Actin-related protein 2/3 complex subunit 2 (Arpc2) in Mus musculus (entries 1 to 276 of 552)

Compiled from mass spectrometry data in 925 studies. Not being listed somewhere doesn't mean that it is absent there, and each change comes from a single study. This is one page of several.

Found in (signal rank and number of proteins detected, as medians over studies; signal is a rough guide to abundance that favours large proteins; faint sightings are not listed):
kidney glomerulus; no. 79 of 8800 (1 study)
bone marrow inflammatory monocytes; no. 70 of 6700 (1 study)
glomeruli; no. 94 of 9700 (1 study)
dorsal root ganglion macrophages; no. 41 of 1900 (1 study)
splenic red pulp macrophages; no. 77 of 6400 (1 study)
alveolar macrophages; no. 68 of 4000 (1 study)
spinal cord macrophages; no. 100 of 8400 (1 study)
lung neutrophils; no. 80 of 4000 (2 studies, 78 to 82)
N9 microglia; no. 100 of 6300 (1 study)
preosteoclasts; no. 98 of 5600 (1 study)
peritoneal macrophages; no. 110 of 6800 (1 study)
cultured microglia; no. 120 of 7000 (1 study)
B cells; no. 110 of 6000 (3 studies, 110 to 280)
peritoneal exudate cells; no. 110 of 4700 (1 study)
spleen B cells; no. 130 of 5900 (2 studies, 100 to 150)
marginal zone B cells; no. 120 of 4900 (1 study)
splenic marginal zone B cells; no. 120 of 4900 (1 study)
Th2 cells; no. 150 of 7200 (2 studies, 110 to 190)
AML cells; no. 130 of 5600 (1 study)
liver sinusoidal endothelial cells; no. 140 of 6500 (1 study)
spleen T cells; no. 100 of 3300 (1 study)
blood basophils; no. 110 of 3700 (1 study)
blood myeloid cells; no. 140 of 6000 (1 study)
natural killer cells; no. 130 of 4600 (2 studies, 71 to 180)
CD4+ T cells; no. 150 of 6100 (9 studies, middle half 110 to 180)
bone marrow neutrophils; no. 120 of 3700 (4 studies, 91 to 130)
bone marrow-derived macrophages; no. 120 of 3600 (13 studies, middle half 100 to 160)
T cells; no. 150 of 5100 (4 studies, 130 to 300)
lineage-negative bone marrow cells; no. 140 of 4000 (1 study)
bone marrow monocytes; no. 140 of 4100 (1 study)
T-cell blasts; no. 140 of 4100 (1 study)
podocytes; no. 160 of 5500 (2 studies, 120 to 210)
activated B cells; no. 190 of 7800 (2 studies, 190 to 200)
γδT17 cells; no. 170 of 6100 (1 study)
spleen; no. 180 of 6100 (13 studies, middle half 130 to 220)
MutuDC cells; no. 190 of 6400 (1 study)
iKras PDAC cells; no. 190 of 5100 (1 study)
thoracic aorta; no. 240 of 7900 (1 study)
Hoxb8-derived neutrophils; no. 170 of 3900 (1 study)
cytotoxic T cells; no. 230 of 6600 (5 studies, 160 to 270)
Hoxb8-derived macrophages; no. 200 of 5100 (2 studies, 180 to 220)
RAW264.7 cells (Mus musculus with Streptococcus suis); no. 150 of 2800 (1 study)
trachea; no. 100 of 1300 (1 study)
mesangial cells; no. 180 of 3500 (1 study)
bone marrow; no. 160 of 2600 (5 studies, 120 to 320)
nucleus pulposus; no. 200 of 4300 (1 study)
bone marrow-derived dendritic cells; no. 180 of 2900 (2 studies, 160 to 190)
lymph node T cells; no. 280 of 7000 (1 study)
bone marrow-derived dendritic cells (Mus musculus with Murine coronavirus); no. 170 of 2600 (1 study)
peripheral nerve; no. 180 of 2900 (1 study)
cortico-hippocampal neurons; no. 210 of 3800 (1 study)
peritoneal mast cells; no. 230 of 4700 (1 study)
macrophages; no. 250 of 5500 (2 studies, 170 to 330)
CD8+ T cells; no. 280 of 6500 (15 studies, middle half 210 to 380)
naive CD4+ T cells; no. 200 of 3500 (4 studies, 110 to 990)
monocytic MDSCs; no. 150 of 1900 (1 study)
large intestine; no. 300 of 7300 (1 study)
microglia; no. 260 of 5600 (10 studies, middle half 180 to 280)
thymus; no. 310 of 7800 (3 studies, 190 to 370)
osteoclasts; no. 210 of 3400 (1 study)
hippocampal graft (Homo sapiens with Mus musculus); no. 310 of 7600 (1 study)
activated splenocytes; no. 260 of 5000 (1 study)
Hoxb8-FL cells; no. 180 of 2600 (1 study)
hippocampal neurons; no. 310 of 7300 (2 studies, 220 to 400)
proximal colon; no. 290 of 5900 (1 study)
pre-B cells; no. 210 of 3000 (2 studies, 140 to 280)
hepatoma cells; no. 350 of 8600 (1 study)
small intestine; no. 280 of 5200 (3 studies, 180 to 310)
splenic CD4+ T cells; no. 160 of 1700 (1 study)
distal colon; no. 300 of 6000 (1 study)
J774A.1 cells; no. 300 of 5900 (1 study)
hippocampus; no. 250 of 4000 (48 studies, middle half 190 to 290)
tenocytes; no. 310 of 6200 (1 study)
blood progenitor cells; no. 360 of 8300 (1 study)
naive CD8+ T cells; no. 270 of 4700 (2 studies, 55 to 490)
lens fiber cells; no. 190 of 2300 (1 study)
colon (Mus musculus with Citrobacter rodentium); no. 280 of 4700 (1 study)
IMG microglial cells; no. 360 of 7700 (2 studies, 350 to 360)
small cell lung cancer cells; no. 310 of 5700 (1 study)
BV-2 cells; no. 320 of 6000 (5 studies, 260 to 710)
forearm bone; no. 340 of 6400 (1 study)
calvaria; no. 280 of 4600 (1 study)
forebrain excitatory neurons; no. 290 of 4700 (1 study)
cortical cultures (Mus musculus with Human alphaherpesvirus 1); no. 270 of 4100 (1 study)
B16-F10 cells; no. 370 of 7400 (1 study)
bone marrow pro/pre-B cells; no. 280 of 4200 (1 study)
medial prefrontal cortex; no. 210 of 2400 (1 study)
Ba/F3 cells; no. 300 of 4900 (3 studies, 280 to 400)
bone marrow-derived macrophages (Mus musculus with Mycobacterium avium); no. 200 of 2100 (1 study)
cortical astrocytes; no. 270 of 3900 (2 studies, 130 to 410)
pericytes; no. 310 of 5000 (1 study)
cortical cultures; no. 290 of 4200 (1 study)
gonadal white adipocytes; no. 400 of 7600 (1 study)
C2C12 cells; no. 360 of 6100 (2 studies, 310 to 410)
cultured hippocampal neurons; no. 310 of 4400 (1 study)
epididymal white adipose tissue; no. 320 of 4800 (5 studies, 190 to 860)
saliva; no. 240 of 2700 (1 study)
prefrontal cortex; no. 360 of 5600 (4 studies, 260 to 430)
hematopoietic progenitor cells; no. 390 of 6600 (1 study)
glomerulus; no. 310 of 4200 (5 studies, 120 to 860)
hippocampal slice culture; no. 200 of 1800 (1 study)
pelvis; no. 380 of 6100 (1 study)
primary neurons; no. 350 of 5000 (2 studies, 300 to 400)
hepatocellular carcinoma tumor; no. 160 of 1100 (1 study)
lymph node fibroblastic reticular cells; no. 260 of 2800 (1 study)
glomerular endothelial cells; no. 320 of 4000 (1 study)
brain; no. 340 of 4400 (47 studies, middle half 280 to 460)
midbrain; no. 360 of 5100 (1 study)
striatum; no. 350 of 4700 (11 studies, middle half 260 to 560)
skin fibroblasts; no. 380 of 5400 (1 study)
corpus callosum; no. 380 of 5100 (2 studies, 250 to 510)
kidney (Mus musculus with Mouse kidney parvovirus); no. 240 of 2100 (1 study)
leukemia stem cells; no. 420 of 6100 (2 studies, 410 to 420)
Paneth cells; no. 370 of 4600 (1 study)
cerebral cortex; no. 360 of 4400 (16 studies, middle half 300 to 590)
Paneth cells (Mus musculus with Salmonella enterica); no. 370 of 4600 (1 study)
stomach; no. 490 of 7700 (3 studies, 370 to 610)
activated T cells; no. 270 of 2300 (1 study)
lung; no. 400 of 5000 (22 studies, middle half 310 to 510)
ear dermis; no. 250 of 2000 (1 study)
synovial fluid; no. 250 of 2000 (1 study)
paw skin; no. 490 of 6900 (2 studies, 430 to 540)
reprogrammed hepatocytes; no. 360 of 3800 (1 study)
back skin dermis; no. 250 of 1900 (1 study)
aorta; no. 310 of 2800 (6 studies, 210 to 750)
AML12 cells; no. 380 of 4100 (3 studies, 190 to 440)
cancer-associated fibroblasts; no. 440 of 5500 (1 study)
spinal cord stem cell cultures; no. 420 of 4900 (1 study)
gastric epithelial cells; no. 400 of 4400 (1 study)
reticulocytes; no. 270 of 2000 (1 study)
forebrain; no. 420 of 4700 (2 studies, 400 to 440)
immortalized macrophages; no. 360 of 3400 (2 studies, 150 to 570)
cortex; no. 360 of 3400 (4 studies, 110 to 1000)
Th17 cells; no. 420 of 4600 (2 studies, 260 to 580)
granulosa cells; no. 350 of 3200 (1 study)
KPK cells; no. 380 of 3700 (1 study)
bronchoalveolar lavage fluid; no. 270 of 1900 (2 studies, 260 to 290)
bEnd.3 cells; no. 460 of 5300 (2 studies, 360 to 560)
C2C12 myotubes; no. 380 of 3700 (4 studies, 270 to 1600)
posterior presomitic mesoderm; no. 540 of 7400 (1 study)
anterior presomitic mesoderm; no. 550 of 7500 (1 study)
superior mesenteric artery; no. 320 of 2400 (1 study)
somites; no. 560 of 7500 (1 study)
lung fibroblasts; no. 540 of 7100 (1 study)
ileum; no. 260 of 1600 (3 studies, 190 to 390)
olfactory bulb; no. 390 of 3600 (3 studies, 220 to 1100)
LM3 cells; no. 500 of 5800 (1 study)
calvarial osteoblasts; no. 460 of 4800 (1 study)
ML-1 cells; no. 560 of 7000 (1 study)
embryo head; no. 570 of 7400 (1 study)
neuroblastoma tumor; no. 610 of 8200 (2 studies, 450 to 770)
NIH-3T3 cells; no. 440 of 4300 (9 studies, middle half 360 to 470)
mixed forebrain culture; no. 390 of 3300 (1 study)
spinal cord neural stem cells; no. 500 of 5400 (1 study)
middle cerebral artery; no. 220 of 1100 (1 study)
thalamus; no. 490 of 5200 (2 studies, 450 to 530)
colon; no. 400 of 3300 (12 studies, middle half 350 to 540)
myeloid-derived suppressor cells; no. 130 of 340 (1 study)
embryonic fibroblasts; no. 490 of 4800 (26 studies, middle half 400 to 710)
intestine; no. 550 of 6000 (4 studies, 210 to 990)
diaphragm; no. 550 of 6100 (1 study)
kidney medullary cells; no. 460 of 4200 (1 study)
ventral tegmental area; no. 400 of 3200 (1 study)
pancreatic cancer organoids; no. 510 of 5100 (1 study)
pancreatic cancer cells; no. 600 of 7100 (1 study)
mIMCD-3 cells; no. 510 of 5100 (2 studies, 290 to 720)
NSC-34 cells; no. 570 of 6300 (1 study)
sublingual gland; no. 450 of 3900 (1 study)
adipose tissue; no. 580 of 6500 (1 study)
cortical neurons; no. 510 of 4900 (9 studies, middle half 370 to 690)
KP-1 cells; no. 440 of 3600 (1 study)
jejunum; no. 500 of 4500 (4 studies, 430 to 600)
RAW264.7 cells; no. 460 of 3800 (6 studies, 82 to 650)
gonadal adipose tissue; no. 600 of 6400 (1 study)
NCU10K cells; no. 450 of 3600 (1 study)
kidney tubules; no. 590 of 6100 (2 studies, 510 to 670)
embryonic cerebral cortex; no. 600 of 6200 (2 studies, 400 to 800)
motor cortex; no. 350 of 2100 (1 study)
frontal cortex; no. 500 of 4200 (3 studies, 190 to 700)
BMA3.1A7 cells; no. 570 of 5500 (1 study)
tail tendon; no. 370 of 2300 (1 study)
Hoxb8 progenitor cells; no. 540 of 4800 (1 study)
CLU177 cells; no. 500 of 4100 (1 study)
cecum; no. 510 of 4200 (1 study)
ovary; no. 650 of 6900 (2 studies, 400 to 900)
liver endothelial cells; no. 500 of 4100 (1 study)
Hepa 1-6 cells; no. 620 of 6100 (2 studies, 530 to 700)
mini-oocytes; no. 620 of 6000 (1 study)
cortical thymic epithelial cells; no. 430 of 2900 (1 study)
femur; no. 490 of 3700 (2 studies, 380 to 590)
cortical neurons (Mus musculus with West Nile virus); no. 560 of 4800 (1 study)
kidney; no. 560 of 4800 (28 studies, middle half 480 to 760)
lung tumor; no. 570 of 5000 (2 studies, 410 to 730)
immortalized bone marrow-derived macrophages; no. 540 of 4400 (5 studies, 100 to 1100)
head; no. 620 of 5800 (1 study)
primary myoblasts; no. 580 of 5000 (2 studies, 470 to 700)
submandibular gland; no. 510 of 3900 (1 study)
muscle; no. 490 of 3500 (1 study)
inhibitory forebrain neurons; no. 510 of 3800 (1 study)
fibroblasts; no. 670 of 6400 (2 studies, 330 to 1000)
astrocytes; no. 690 of 6800 (2 studies, 480 to 900)
colonic mucus; no. 330 of 1500 (1 study)
sciatic nerve; no. 630 of 5500 (6 studies, 260 to 1100)
colon epithelial cells; no. 590 of 4700 (5 studies, 450 to 650)
mast cells; no. 690 of 6600 (1 study)
intestinal epithelial cells; no. 740 of 7300 (1 study)
small mesenteric artery; no. 280 of 1100 (1 study)
subcutaneous white adipose tissue; no. 680 of 6100 (3 studies, 580 to 880)
induced regulatory T cells; no. 540 of 3800 (1 study)
skin; no. 450 of 2600 (4 studies, 340 to 880)
pancreatic islets; no. 670 of 5700 (6 studies, 470 to 1100)
back skin; no. 540 of 3600 (1 study)
tear fluid; no. 320 of 1300 (2 studies, 230 to 420)
alveolar type 2 cells; no. 550 of 3700 (1 study)
hippocampal CA pyramidal cell layer; no. 550 of 3800 (1 study)
small intestine epithelium; no. 590 of 4200 (2 studies, 410 to 770)
dorsal root ganglion; no. 810 of 7900 (3 studies, 390 to 1000)
dentate gyrus granule cell layer; no. 560 of 3700 (1 study)
lung adenocarcinoma cells; no. 690 of 5500 (1 study)
hypothalamus; no. 580 of 3900 (9 studies, middle half 490 to 650)
cornea; no. 300 of 1000 (2 studies, 250 to 340)
activated CD4+ T cells; no. 640 of 4600 (2 studies, 550 to 730)
brainstem; no. 660 of 5000 (2 studies, 630 to 700)
oocytes and preimplantation embryos; no. 480 of 2600 (1 study)
blastocyst; no. 610 of 4200 (5 studies, 480 to 1100)
intestinal juice; no. 190 of 360 (1 study)
Neuro-2a cells; no. 710 of 5200 (4 studies, 410 to 1200)
B16 cells; no. 730 of 5600 (1 study)
nucleus accumbens; no. 400 of 1700 (4 studies, 250 to 600)
MH22a cells; no. 780 of 6300 (1 study)
mammary tumor cells; no. 520 of 2800 (2 studies)
preMegE bone marrow progenitors; no. 650 of 4200 (1 study)
LSK hematopoietic stem and progenitor cells; no. 390 of 1500 (1 study)
liver-recruited macrophages; no. 680 of 4600 (1 study)
intestinal organoids; no. 670 of 4600 (3 studies, 490 to 930)
lens; no. 560 of 3100 (2 studies, 540 to 580)
kidney abscess (Mus musculus with Staphylococcus aureus); no. 460 of 2100 (1 study)
neocortex; no. 720 of 5100 (1 study)
pancreatic epithelial cells; no. 740 of 5400 (1 study)
cerebellum; no. 620 of 3500 (12 studies, middle half 510 to 740)
aortic arch; no. 460 of 1900 (2 studies, 390 to 530)
cortical GFP-negative cells; no. 660 of 3900 (2 studies, 470 to 850)
neural progenitor cells; no. 710 of 4600 (2 studies, 420 to 1000)
germinal vesicle oocytes; no. 640 of 3800 (2 studies, 490 to 800)
skeletal muscle endothelial cells; no. 300 of 810 (1 study)
EpH4 cells; no. 450 of 1800 (1 study)
neural retina; no. 840 of 6200 (2 studies, 720 to 960)
forepaw; no. 630 of 3500 (1 study)
brain interstitial fluid; no. 240 of 510 (1 study)
fetal liver HSPCs; no. 670 of 3800 (1 study)
Purkinje cells; no. 560 of 2600 (1 study)
GT1-7 cells; no. 660 of 3700 (1 study)
lung endothelial cells; no. 330 of 900 (1 study)
abscess interface (Mus musculus with Staphylococcus aureus); no. 510 of 2200 (1 study)
muscle stem cells; no. 840 of 5900 (2 studies, 630 to 1000)
intestinal dendritic cells; no. 260 of 580 (1 study)
MEF cells; no. 780 of 5100 (1 study)
dentate gyrus; no. 680 of 3800 (2 studies, 520 to 830)
TtT/GF cells; no. 490 of 2000 (1 study)
left atrium; no. 800 of 5300 (2 studies, 790 to 800)
right atrium; no. 820 of 5500 (2 studies, 770 to 880)
full-grown oocytes; no. 630 of 3200 (2 studies, 400 to 860)
lung tumor-derived cells; no. 480 of 1800 (1 study)
circle of Willis; no. 710 of 4000 (1 study)
hematopoietic stem cells; no. 450 of 1500 (3 studies, 400 to 550)
cardiac outflow tract; no. 910 of 6200 (1 study)
metaphase II oocytes; no. 470 of 1600 (1 study)
ileum (Mus musculus with Schistosoma mansoni); no. 380 of 1100 (1 study)
cardiac endothelial cells; no. 550 of 2100 (1 study)
3T3-L1 adipocytes; no. 650 of 3000 (1 study)
brain endothelial cells; no. 660 of 3100 (7 studies, 390 to 1200)
caudate putamen; no. 460 of 1500 (1 study)
aortic root; no. 600 of 2400 (1 study)
2-cell embryo; no. 520 of 1800 (2 studies, 450 to 600)
prostate; no. 680 of 3100 (2 studies, 650 to 700)
MIN6 cells; no. 920 of 5600 (2 studies, 450 to 1400)